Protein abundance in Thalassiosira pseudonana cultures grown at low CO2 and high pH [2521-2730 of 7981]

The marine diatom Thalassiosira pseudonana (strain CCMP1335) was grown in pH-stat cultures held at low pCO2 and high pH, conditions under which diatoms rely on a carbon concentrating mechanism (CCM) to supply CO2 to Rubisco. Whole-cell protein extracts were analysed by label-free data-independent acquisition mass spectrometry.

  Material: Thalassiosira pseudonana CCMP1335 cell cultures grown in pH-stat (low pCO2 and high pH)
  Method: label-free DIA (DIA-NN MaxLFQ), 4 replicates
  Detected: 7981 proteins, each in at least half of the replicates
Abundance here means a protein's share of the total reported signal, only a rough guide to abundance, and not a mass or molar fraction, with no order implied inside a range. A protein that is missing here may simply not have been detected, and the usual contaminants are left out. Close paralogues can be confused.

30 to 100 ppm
  Cdc37 Hsp90 chaperone protein kinase-targeting subunit
  CDP1 Cell differentiation protein
  GPB1 Heterotrimeric G protein beta subunit 1
  KCT2 acetyl-CoA C-acyltransferase
  lacsA Long-chain-fatty-acid--CoA ligase
  MNT1 Glycylpeptide N-tetradecanoyltransferase
  THAPSDRAFT_10254 Amine oxidase domain-containing protein
  THAPSDRAFT_10532 Methyltransferase domain-containing protein
  THAPSDRAFT_11234 Uncharacterized protein
  THAPSDRAFT_1150 Pseudouridine synthase RsuA/RluA-like domain-containing protein
  THAPSDRAFT_11612 AMP-dependent synthetase/ligase domain-containing protein
  THAPSDRAFT_11756 SURF1-like protein
  THAPSDRAFT_13427 Protein kinase domain-containing protein
  THAPSDRAFT_17145 Methyltransferase
  THAPSDRAFT_1979 YbaK/aminoacyl-tRNA synthetase-associated domain-containing protein
  THAPSDRAFT_20739 Uncharacterized protein
  THAPSDRAFT_20799 Uncharacterized protein
  THAPSDRAFT_21553 Nucleolar protein 16
  THAPSDRAFT_21697 alpha-L-rhamnosidase
  THAPSDRAFT_21979 WKF domain-containing protein
  THAPSDRAFT_22120 N-acetyltransferase domain-containing protein
  THAPSDRAFT_22211 Uncharacterized protein
  THAPSDRAFT_22284 Nudix hydrolase domain-containing protein
  THAPSDRAFT_22325 Uncharacterized protein
  THAPSDRAFT_22405 Cytochrome b5 heme-binding domain-containing protein
  THAPSDRAFT_2244 Uncharacterized protein
  THAPSDRAFT_22671 FAD-binding domain-containing protein
  THAPSDRAFT_22918 Elongator complex protein 4
  THAPSDRAFT_23898 Uncharacterized protein
  THAPSDRAFT_24552 Aspartyl/asparaginy/proline hydroxylase domain-containing protein
  THAPSDRAFT_24563 EF-hand domain-containing protein
  THAPSDRAFT_24708 Uncharacterized protein
  THAPSDRAFT_24863 Protein CASP
  THAPSDRAFT_25051 GRIP domain-containing protein
  THAPSDRAFT_25771 Integrase catalytic domain-containing protein
  THAPSDRAFT_25824 Elongator complex protein 2
  THAPSDRAFT_260829 Galactokinase
  THAPSDRAFT_260965 Uncharacterized protein
  THAPSDRAFT_263859 GH18 domain-containing protein
  THAPSDRAFT_264181 Calcium/calmodulin-dependent protein kinase II association-domain domain-containing protein
  THAPSDRAFT_264293 Trypsin-like serine protease
  THAPSDRAFT_264314 monogalactosyldiacylglycerol synthase
  THAPSDRAFT_264322 Eukaryotic translation initiation factor
  THAPSDRAFT_269123 DNA replication licensing factor MCM4
  THAPSDRAFT_269547 Dnaj-like protein
  THAPSDRAFT_270378 Magnesium protoporphyrin IX methyltransferase
  THAPSDRAFT_31035 Trypsin-like serine protease
  THAPSDRAFT_31125 Uncharacterized protein
  THAPSDRAFT_31276 Phosphatidylinositol-4-phosphate 5-kinase
  THAPSDRAFT_33088 GTPase ObgE
  THAPSDRAFT_34306 Thioredoxin domain-containing protein
  THAPSDRAFT_34661 Helicase
  THAPSDRAFT_36964 Nicotinate-nucleotide pyrophosphorylase [carboxylating]
  THAPSDRAFT_37054 Cytochrome c peroxidase, mitochondrial
  THAPSDRAFT_39022 WD repeat protein
  THAPSDRAFT_3928 3-dehydrosphinganine reductase
  THAPSDRAFT_42258 Uncharacterized protein
  THAPSDRAFT_4350 Uncharacterized protein
  THAPSDRAFT_4487 Uncharacterized protein
  THAPSDRAFT_6056 Translation initiation factor eIF2B subunit beta
  THAPSDRAFT_6255 Fe2OG dioxygenase domain-containing protein
  THAPSDRAFT_6330 Uncharacterized protein
  THAPSDRAFT_687 NADH:ubiquinone reductase (non-electrogenic)
  THAPSDRAFT_7678 Uncharacterized protein
  THAPSDRAFT_8180 Uncharacterized protein
  THAPSDRAFT_866 ATP-dependent Clp protease proteolytic subunit
  THAPSDRAFT_907 Uncharacterized protein
  THAPSDRAFT_9431 Haem-binding uptake Tiki superfamily ChaN domain-containing protein
  THAPSDRAFT_9466 Derlin
  THAPSDRAFT_9570 HECT-type E3 ubiquitin transferase
  THAPSDRAFT_9792 protein xylosyltransferase
  THAPSDRAFT_9975 Helicase-associated domain-containing protein
  THAPS_10809 Uncharacterized protein
  THAPS_263124 U1 small nuclear ribonucleoprotein, U1sRNP protein
  THAPS_264546 Helicase-associated domain-containing protein
  THAPS_7310 UBX domain-containing protein
  ZFP14 histone acetyltransferase

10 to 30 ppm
  ccs1 Cytochrome c biogenesis protein Ccs1
  desB Sphingolipid delta-8 desaturase
  dhs1 deoxyhypusine synthase
  MYB13 protein-disulfide reductase
  RP3A RP3A,-like protein to dna-directed RNA polymerase II third largest subunit
  RPA2_1 DNA-directed RNA polymerase subunit beta
  THAPSDRAFT_10088 Uncharacterized protein
  THAPSDRAFT_10337 J domain-containing protein
  THAPSDRAFT_10564 FAD dependent oxidoreductase domain-containing protein
  THAPSDRAFT_11173 Uncharacterized protein
  THAPSDRAFT_1160 peptidylprolyl isomerase
  THAPSDRAFT_11806 TLC domain-containing protein
  THAPSDRAFT_11949 Nucleolar protein 14
  THAPSDRAFT_12031 Uncharacterized protein
  THAPSDRAFT_1255 Nuclear pore protein
  THAPSDRAFT_12662 Amine oxidase domain-containing protein
  THAPSDRAFT_13556 Uncharacterized protein
  THAPSDRAFT_13578 Uncharacterized protein
  THAPSDRAFT_14890 JmjC domain-containing protein
  THAPSDRAFT_1743 Smc-like protein
  THAPSDRAFT_1968 Uncharacterized protein
  THAPSDRAFT_20773 Uncharacterized protein
  THAPSDRAFT_20788 diphthine methyl ester synthase
  THAPSDRAFT_21044 Uncharacterized protein
  THAPSDRAFT_21071 PPIase cyclophilin-type domain-containing protein
  THAPSDRAFT_21170 Uncharacterized protein
  THAPSDRAFT_21227 DUF6816 domain-containing protein
  THAPSDRAFT_21411 LNR domain-containing protein
  THAPSDRAFT_21689 PPIase cyclophilin-type domain-containing protein
  THAPSDRAFT_21866 phosphomevalonate kinase
  THAPSDRAFT_22115 2-methoxy-6-polyprenyl-1,4-benzoquinol methylase, mitochondrial
  THAPSDRAFT_22141 Uncharacterized protein
  THAPSDRAFT_22199 Uncharacterized protein
  THAPSDRAFT_22305 Peptidase A1 domain-containing protein
  THAPSDRAFT_22323 Uncharacterized protein
  THAPSDRAFT_22499 Uncharacterized protein
  THAPSDRAFT_22592 CBS domain-containing protein
  THAPSDRAFT_22667 Uncharacterized protein
  THAPSDRAFT_2309 Uncharacterized protein
  THAPSDRAFT_23120 PH domain-containing protein
  THAPSDRAFT_23725 Rubisco LSMT substrate-binding domain-containing protein
  THAPSDRAFT_23817 COP9 signalosome complex subunit 3 N-terminal helical repeats domain-containing protein
  THAPSDRAFT_23939 Uncharacterized protein
  THAPSDRAFT_2415 Rab proteins geranylgeranyltransferase component A
  THAPSDRAFT_24152 Arginine n-methyltransferase-like protein
  THAPSDRAFT_24498 Plastid lipid-associated protein/fibrillin conserved domain-containing protein
  THAPSDRAFT_24686 Uncharacterized protein
  THAPSDRAFT_24977 Apoptosis-antagonizing transcription factor C-terminal domain-containing protein
  THAPSDRAFT_24991 Uncharacterized protein
  THAPSDRAFT_25120 U3 small nucleolar RNA-associated protein 6 N-terminal domain-containing protein
  THAPSDRAFT_260833 ABC transporter
  THAPSDRAFT_260942 Endoribonuclease L-PSP/chorismate mutase-like domain-containing protein
  THAPSDRAFT_262006 carbonic anhydrase
  THAPSDRAFT_262751 Uncharacterized protein
  THAPSDRAFT_263363 Ankyrin domain-containing protein
  THAPSDRAFT_263480 Propionyl-CoA carboxylase
  THAPSDRAFT_263979 non-specific serine/threonine protein kinase
  THAPSDRAFT_264576 Family 19 glycoside hydrolase domain-containing protein
  THAPSDRAFT_264915 Aminotransferase
  THAPSDRAFT_268048 Major facilitator superfamily (MFS) profile domain-containing protein
  THAPSDRAFT_268543 Sas10 C-terminal domain-containing protein
  THAPSDRAFT_268564 Probable papain cysteine protease
  THAPSDRAFT_268862 SEC7 domain-containing protein
  THAPSDRAFT_269028 16S rRNA (uracil(1498)-N(3))-methyltransferase
  THAPSDRAFT_269352 DDB1- and CUL4-associated factor 13
  THAPSDRAFT_2732 Peptidyl-prolyl cis-trans isomerase
  THAPSDRAFT_27435 Uncharacterized protein
  THAPSDRAFT_28300 rRNA adenine N(6)-methyltransferase
  THAPSDRAFT_29144 Homoserine dehydrogenase
  THAPSDRAFT_29818 ABC transporter domain-containing protein
  THAPSDRAFT_31404 Xrn1 N-terminal domain-containing protein
  THAPSDRAFT_3180 Uncharacterized protein
  THAPSDRAFT_32096 hydroxyacylglutathione hydrolase
  THAPSDRAFT_32145 sphingolipid 4-desaturase
  THAPSDRAFT_32843 ER membrane protein complex subunit 2
  THAPSDRAFT_33242 Receptor expression-enhancing protein
  THAPSDRAFT_33312 NnrU domain-containing protein
  THAPSDRAFT_33340 PAS domain-containing protein
  THAPSDRAFT_33794 7-dehydrocholesterol reductase
  THAPSDRAFT_34413 RRM domain-containing protein
  THAPSDRAFT_34959 tRNA-dihydrouridine(16/17) synthase [NAD(P)(+)]
  THAPSDRAFT_35810 2,4-dienoyl-CoA reductase [(3E)-enoyl-CoA-producing]
  THAPSDRAFT_36137 Calponin-homology (CH) domain-containing protein
  THAPSDRAFT_36367 WD40-repeat protein
  THAPSDRAFT_36368 Cytosol aminopeptidase domain-containing protein
  THAPSDRAFT_36527 Methyltransferase type 11 domain-containing protein
  THAPSDRAFT_36599 Uncharacterized protein
  THAPSDRAFT_36884 N-acetyltransferase domain-containing protein
  THAPSDRAFT_37294 ABC1 atypical kinase-like domain-containing protein
  THAPSDRAFT_37338 Thioredoxin domain-containing protein
  THAPSDRAFT_37534 MIP18 family-like domain-containing protein
  THAPSDRAFT_38987 ABC transporter
  THAPSDRAFT_3949 Cyclin-like domain-containing protein
  THAPSDRAFT_40733 Exoribonuclease phosphorolytic domain-containing protein
  THAPSDRAFT_40826 ER lumen protein retaining receptor
  THAPSDRAFT_4167 Uncharacterized protein
  THAPSDRAFT_4331 Uncharacterized protein
  THAPSDRAFT_4501 GOLD domain-containing protein
  THAPSDRAFT_4947 tRNA(Ile)-lysidine synthetase
  THAPSDRAFT_5137 Uncharacterized protein
  THAPSDRAFT_5638 Uncharacterized protein
  THAPSDRAFT_5989 3'(2'),5'-bisphosphate nucleotidase
  THAPSDRAFT_6236 Methyltransferase domain-containing protein
  THAPSDRAFT_6243 Macro domain-containing protein
  THAPSDRAFT_6253 SET domain-containing protein
  THAPSDRAFT_6458 protein-serine/threonine phosphatase
  THAPSDRAFT_6461 Anamorsin homolog
  THAPSDRAFT_7370 Mediator of RNA polymerase II transcription subunit 21
  THAPSDRAFT_8019 Sulfatase-modifying factor enzyme-like domain-containing protein
  THAPSDRAFT_8086 Uncharacterized protein
  THAPSDRAFT_8235 Integrase catalytic domain-containing protein
  THAPSDRAFT_8329 Glycosyl hydrolase family 32 N-terminal domain-containing protein
  THAPSDRAFT_8370 J domain-containing protein
  THAPSDRAFT_8500 Pre-mRNA-splicing factor 38
  THAPSDRAFT_8526 ABC1 atypical kinase-like domain-containing protein
  THAPSDRAFT_9008 RRM domain-containing protein
  THAPSDRAFT_9148 Uncharacterized protein
  THAPSDRAFT_9268 Uncharacterized protein
  THAPSDRAFT_9485 mTERF domain-containing protein, mitochondrial
  THAPSDRAFT_9787 Prolyl 4-hydroxylase alpha subunit domain-containing protein
  THAPSDRAFT_9793 Protochlorophyllide reductase
  THAPSDRAFT_9941 Dynein light intermediate chain
  THAPSDRAFT_bd1100 DUF7640 domain-containing protein
  THAPSDRAFT_bd1762 Uncharacterized protein
  THAPSDRAFT_bd1875 CID domain-containing protein
  THAPSDRAFT_bd446 Uncharacterized protein
  THAPS_23387 Uncharacterized protein
  THAPS_23442 Uncharacterized protein
  THAPS_23469 Plus3 domain-containing protein
  THAPS_23582 Uncharacterized protein
  THAPS_35314 Glutathione peroxidase
  THAPS_7044 AP-4 complex subunit epsilon-1 C-terminal domain-containing protein
  THAPS_7155 Fe2OG dioxygenase domain-containing protein